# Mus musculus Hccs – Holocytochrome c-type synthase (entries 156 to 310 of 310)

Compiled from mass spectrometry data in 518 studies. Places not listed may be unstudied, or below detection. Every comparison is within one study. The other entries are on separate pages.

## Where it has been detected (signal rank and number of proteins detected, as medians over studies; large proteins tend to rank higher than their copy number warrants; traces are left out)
• corpus callosum — no. 2700 of 5100 (2 studies, 2400 to 3000)
• forebrain excitatory neurons — no. 2600 of 4700 (1 study)
• bone marrow pro/pre-B cells — no. 2500 of 4200 (1 study)
• bone marrow-derived macrophages — no. 3100 of 6300 (6 studies, 2200 to 3400)
• dorsal root ganglion — no. 3500 of 7900 (3 studies, 3000 to 3600)
• Paneth cells — no. 2600 of 4600 (1 study)
• mini-oocytes — no. 3000 of 6000 (1 study)
• jejunum — no. 2900 of 5400 (3 studies, 2300 to 3100)
• T-cell blasts — no. 2500 of 4100 (1 study)
• muscle stem cells — no. 3000 of 5900 (2 studies, 2800 to 3300)
• liver — no. 3000 of 5700 (47 studies, middle half 2500 to 3400)
• spinal cord neural stem cells — no. 2900 of 5400 (1 study)
• kidney tubules — no. 3100 of 6100 (2 studies, 2800 to 3400)
• lymph node T cells — no. 3400 of 7000 (1 study)
• glomerular endothelial cells — no. 2600 of 4000 (1 study)
• LLC cells — no. 3000 of 5500 (1 study)
• mIMCD3 cells — no. 3000 of 5400 (1 study)
• bEnd.3 cells — no. 3000 of 5300 (2 studies, 2900 to 3100)
• preCFU-E bone marrow progenitors — no. 2700 of 4400 (1 study)
• cortical astrocytes — no. 3400 of 6500 (1 study)
• spinal cord stem cell cultures — no. 2900 of 4900 (1 study)
• cultured hippocampal neurons — no. 2800 of 4400 (1 study)
• lung — no. 3500 of 7000 (9 studies, middle half 3500 to 3600)
• spleen B cells — no. 3200 of 5900 (2 studies, 3100 to 3300)
• pancreatic epithelial cells — no. 3100 of 5400 (1 study)
• cultured microglia — no. 3500 of 7000 (1 study)
• ovary — no. 3500 of 6900 (2 studies, 2900 to 4100)
• calvarial osteoblasts — no. 3000 of 4800 (1 study)
• marginal zone B cells — no. 3000 of 4900 (1 study)
• late 2-cell embryo — no. 3100 of 5200 (2 studies, 3000 to 3200)
• splenic marginal zone B cells — no. 3000 of 4900 (1 study)
• hippocampal neurons — no. 3700 of 7300 (2 studies, 2900 to 4500)
• forebrain — no. 3800 of 7600 (1 study)
• intestinal crypts — no. 2800 of 4100 (1 study)
• blood progenitor cells — no. 4000 of 8300 (1 study)
• blood myeloid cells — no. 3400 of 6000 (1 study)
• blastocyst — no. 3100 of 5100 (2 studies, 2800 to 3500)
• subcutaneous adipose tissue — no. 4200 of 8700 (1 study)
• skin fibroblasts — no. 3300 of 5400 (1 study)
• BMA3.1A7 cells — no. 3400 of 5500 (1 study)
• sciatic nerve — no. 3800 of 6700 (4 studies, 2200 to 4700)
• MII oocytes — no. 3400 of 5200 (2 studies, 3300 to 3400)
• E0771 cells — no. 3600 of 6000 (1 study)
• LM3 cells — no. 3500 of 5800 (1 study)
• subcutaneous white adipose tissue — no. 3900 of 6900 (2 studies, 3500 to 4200)
• cancer-associated fibroblasts — no. 3500 of 5500 (1 study)
• peritoneal mast cells — no. 3200 of 4700 (1 study)
• ileum — no. 3700 of 6100 (1 study)
• late 1-cell embryo — no. 3400 of 5200 (2 studies, 3200 to 3600)
• lung fibroblasts — no. 4000 of 7100 (1 study)
• pancreatic cancer organoids — no. 3400 of 5100 (1 study)
• CGR8 cells — no. 3700 of 6000 (1 study)
• B16 cells — no. 3600 of 5600 (1 study)
• pericytes — no. 3500 of 5000 (1 study)
• peritoneal macrophages — no. 4000 of 6800 (1 study)
• visceral adipose tissue — no. 4600 of 8700 (1 study)
• distal colon — no. 3900 of 6000 (1 study)
• proximal colon — no. 3900 of 5900 (1 study)
• pancreas — no. 4600 of 7900 (1 study)
• pelvis — no. 4100 of 6100 (1 study)
• B16-F10 cells — no. 4500 of 7400 (1 study)
• forearm bone — no. 4200 of 6400 (1 study)
• B cells — no. 4400 of 6800 (2 studies, 4200 to 4600)
• paw skin — no. 4500 of 6900 (2 studies)
• gonadal adipose tissue — no. 4300 of 6400 (1 study)
• femur — no. 4300 of 6200 (1 study)
• kidney glomerulus — no. 5100 of 8800 (1 study)
• glomeruli — no. 5400 of 9700 (1 study)

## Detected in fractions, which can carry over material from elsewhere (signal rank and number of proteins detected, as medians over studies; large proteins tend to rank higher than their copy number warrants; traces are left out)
• GT1-7 cells, mitochondria — no. 160 of 3400 (1 study)
• brown adipocytes, mitochondria — no. 200 of 3200 (1 study)
• GT1-7 cells, light organelle pellet — no. 210 of 3500 (1 study)
• heart, mitochondria — no. 300 of 1500 (6 studies, 240 to 460)
• brown adipose tissue, mitochondria — no. 430 of 2900 (2 studies, 320 to 540)
• heart, decellularized extracellular matrix — no. 440 of 2600 (1 study)
• hippocampus, synaptosomes — no. 780 of 8100 (1 study)
• cerebral cortex, synaptosomes — no. 910 of 8100 (1 study)
• hippocampus, autophagic vesicles — no. 440 of 1800 (1 study)
• heart, membranes — no. 660 of 3800 (2 studies, 570 to 760)
• mesothelial cells, membranes — no. 910 of 6000 (1 study)
• bone marrow, membranes — no. 1100 of 8500 (1 study)
• brain, mitochondria — no. 720 of 3100 (1 study)
• gastrocnemius muscle, soluble fraction — no. 1000 of 4300 (1 study)
• hepatic stellate cells, membranes — no. 1100 of 3900 (1 study)
• inferior colliculus, synaptosome-enriched P2 fraction — no. 1300 of 4700 (1 study)
• brain microvessels, microvascular fragments — no. 2000 of 9100 (1 study)
• small intestinal epithelial cells, membranes — no. 1700 of 6400 (1 study)

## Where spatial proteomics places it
• mitochondrion — cortical neurons, primary neurons, E14TG2a cells

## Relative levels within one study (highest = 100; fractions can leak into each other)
• thymus 100, lung 97, kidney 79, spleen 43
• BV-2 cells 100, microglia 40, cultured microglia 28
• heart 100, large intestine 35, skeletal muscle 32, brain 31, down to bone marrow 11
• dorsal spinal cord 100, dorsal root ganglion 77, sciatic nerve 52, paw skin 45
• fractions of 4T1 cells: blebbisomes 100, motile vesicles 29, 2800 g pellet 6, large extracellular vesicles 4, down to small extracellular vesicles 1

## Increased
• primary B cells from mouse lymph nodes, activated in culture | LPS + IL-4 stimulation vs naive | 3.8-fold (n=3)
• primary B cells from mouse lymph nodes | activated vs naive | 3.1-fold (n=3)
• CD19+ B cells sorted from lymph nodes of adult C57BL/6 mice | LPS and IL-4 (24 h) vs naive | 1.8-fold (n=3)
• B cells purified from lymph nodes of adult C57BL/6 mice | anti-CD40 + IL-4 (40 h) vs naive | 2.1-fold (n=3)
• B cells purified from lymph nodes of adult C57BL/6 mice | anti-IgM (40 h) vs naive | 1.9-fold (n=3)
• B cells purified from lymph nodes of adult C57BL/6 mice | anti-IgM + anti-CD40 (40 h) vs naive | 2-fold (n=3)
• B cells purified from lymph nodes of adult C57BL/6 mice | anti-IgM + anti-CD40 + IL-4 (40 h) vs naive | 2.2-fold (n=3)
• B cells purified from lymph nodes of adult C57BL/6 mice | anti-IgM + IL-4 (40 h) vs naive | 2.2-fold (n=3)
• flow-sorted bone marrow neutrophils of adult mice | Candida albicans infection (5 days) vs PBS injection | 3.1-fold (n=3)
• crude mitochondrial fraction from brown adipose tissue of adult mice | cold (6 °C) for 24 h vs thermoneutrality (30 °C) | 2.2-fold (n=3)
• crude mitochondrial fraction from brown adipose tissue of adult mice | cold (6 °C) for 3 days vs thermoneutrality (30 °C) | 2.7-fold (n=3)
• crude mitochondrial fraction from brown adipose tissue of adult mice | cold (6 °C) for 7 days vs thermoneutrality (30 °C) | 2.7-fold (n=3)
• brown adipose tissue of adult mice | germline Ucp1 knockout vs wild type | 1.4-fold (n=8)
• primary CD4+ T cells from mice transduced with an empty vector | CD3/CD28 activation for 24 h vs non-stimulated, empty vector | 1.7-fold (n=4)
• primary CD4+ T cells from mice transduced with an empty vector | CD3/CD28 activation for 48 h vs non-stimulated, empty vector | 2.1-fold (n=4)
• CD8+ T cells from wild-type mice | CD3/CD28 stimulation for 48 h vs not stimulated, Foxk1 knockout | 2.2-fold (n=4)
• mouse embryonic fibroblasts and early iPSC colonies during reprogramming with Yamanaka factors | CYLD-deficient vs wild-type, day 3 of reprogramming | 1.8-fold (n=3)
• mouse embryonic fibroblasts and early iPSC colonies during reprogramming with Yamanaka factors | CYLD-deficient vs wild-type, day 4 of reprogramming | 1.5-fold (n=3)
• gastrocnemius muscle of adult male mice | COX10 knockout vs wild type | 1.6-fold (n=3)
• ultrapure mitochondria isolated from hearts of 17-week-old mice | Ssbp1 knockout vs control | 1.8-fold (n=5)
• mouse HL-1 cardiomyocyte cells | hypoxia (10% O2) 48 h vs normoxia | 1.8-fold (n=3)
• liver tissue of adult male C57BL/6N mice on a high-fat diet | IMT vs vehicle, both on a high-fat diet | 1.6-fold (n=3)
• ultrapure mitochondria isolated from liver of adult male C57BL/6N mice on a chow diet | IMT vs vehicle, both on a chow diet | 1.6-fold (n=3)
• ultrapure mitochondria isolated from liver of adult male C57BL/6N mice on a high-fat diet | IMT vs vehicle, both on a high-fat diet | 1.8-fold (n=3)
• liver of mice | liver-specific Lonp1 knockout vs wild type | 2-fold (n=3)
• mouse embryonic fibroblast (MEF) cells | osmotic stress (sucrose 450 mosm/L, 24 h) vs control medium, both mock transfected | 1.5-fold (n=5)
• mouse embryonic fibroblast (MEF) cells | osmotic stress (sucrose 450 mosm/L, 24 h) vs control medium, both Bpgm knockdown | 1.6-fold (n=5)
• primary hepatocytes isolated from liver of adult male C57BL/6NTac mice and 2D-cultured vs liver of adult male C57BL/6NTac mice | 24 h 2D culture of primary hepatocytes vs whole liver | 1.7-fold (n=8)
• sorted male germ cells from mouse testis | zygotene vs leptotene spermatocytes | 1.8-fold (n=3)
• subcutaneous white adipose tissue of male C57BL/6J mice | cold (5 °C) vs thermoneutral (30 °C), 3 weeks | 2.6-fold (n=5)
• testes of adult mice | Mov10l1 conditional knockout vs littermate control | 1.7-fold (n=5)

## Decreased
• isolated colonic epithelial cells of mice | Citrobacter rodentium infection (14 days) vs uninfected, in epithelial Dhps-deleted mice | 3.4-fold (n=3)
• EpCAM+ colonic epithelial cells sorted from distal colon of C57BL/6 mice | wild-type C. rodentium-attached cells (6 dpi) vs uninfected | 1.3-fold (n=3)
• in vitro activated cytotoxic T lymphocytes from mouse, maintained in IL-2 | Usp30 knockout vs wild type, IL-2 maintained | 2.8-fold (n=4)
• in vitro activated cytotoxic T lymphocytes from mouse, maintained in IL-2 | Usp30 knockout vs wild type, both restimulated with anti-CD3 for 4.5 h | 4.1-fold (n=4)
• in vitro activated cytotoxic T lymphocytes from mouse, maintained in IL-2 | Usp30 knockout vs wild type, both restimulated with anti-CD3 for 4.5 h plus cycloheximide | 3.9-fold (n=4)
• mouse E14Tg2a embryonic stem cells | serum/LIF steady state vs 2iL ground state | 1.8-fold (n=3)
• mouse E14Tg2a embryonic stem cells | epiblast-like stem cells (72 h) vs 2iL ground state | 1.7-fold (n=3)
• mouse E14Tg2a embryonic stem cells | 2iL to serum/LIF for 3 days vs 2iL | 1.5-fold (n=3)
• gastrocnemius muscle of adult male mice | muscle-specific Taz knockout vs wild type, both on high-fat control diet | 2.2-fold (n=5)
• gastrocnemius muscle of adult male mice | muscle-specific Taz knockout vs wild type, both on high-fat diet with fish oil | 2.3-fold (n=4)
• heart tissue of mice | heterozygous Chchd10 mutant knock-in vs wild type | 1.9-fold (n=4)
• heart tissue of mice | Barth syndrome model vs wild type, both given solvent | 2.3-fold (n=3)
• NP-40 soluble fraction of left ventricles of 14-17 week old mice | Rbm20 P635L knock-in vs wild type | 1.6-fold (n=6)
• NP-40 soluble fraction of left ventricles of 14-17 week old mice | Rbm20 R636Q knock-in vs wild type | 1.9-fold (n=6)
• hippocampus of adult mice | type 2 diabetes (DMSO vehicle) vs healthy control | 2.2-fold (n=4)
• neutrophils differentiated from mouse Hoxb8 cells for 4 days vs mouse Hoxb8 cell-derived progenitors, before differentiation | day 4 neutrophils vs day 0 progenitors, control cells | 3.4-fold (n=3)
• liver of mice | HPRT1 DsiRNA lipid nanoparticles vs no lipid nanoparticles, wild type | 1.8-fold (n=3)
• mouse macrophages in culture | Neisseria OMVs (50 µg/mL, 24 h) vs PBS | 1.6-fold (n=3)
• oocytes isolated from mouse ovaries | postnatal day 5 vs day 2 | 1.6-fold (n=6)
• oocytes isolated from mouse ovaries | postnatal day 15 vs day 10 | 2.5-fold (n=6)
• right ventricle of mice | Pkp2 conditional knockout vs control | 1.5-fold (n=5)
• sciatic nerve of C57BL/6J mice | 14-week-old vs 4-week-old females | 1.9-fold (n=3)
• superior mesenteric artery of 14-week-old mice | smooth muscle-specific LRP1 knockout vs wild type | quantified only in wild type (n=4)

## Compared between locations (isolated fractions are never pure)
• extracellular vesicles from mouse 4T1 breast cancer cells | MoVes vs small EVs | 32-fold higher (n=3)
• extracellular vesicles from mouse 4T1 breast cancer cells | MoVes vs large EVs | 6.4-fold higher (n=3)
• Mus musculus mitochondria | heart vs brown adipose tissue | 1.7-fold higher (n=5)
• Mus musculus mitochondria | liver vs heart | 4.5-fold lower (n=5)
• Mus musculus | pDC vs cDC1 | 2.4-fold higher (n=4)
• Mus musculus | preCFU-E vs preMegE, both wild type | 2.9-fold higher (n=3)
• heart tissue of mice | right atrium vs right ventricle | 1.9-fold lower (n=3)
• Mus musculus | thymus vs spleen | 1.8-fold higher (n=3)

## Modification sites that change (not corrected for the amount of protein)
• Y67 phosphotyrosine (P53702): mouse NMuMG mammary epithelial cells stably expressing the indicated construct | Fgfr2 lacking exon 18 vs full-length Fgfr2 | 1.7-fold higher (n=3)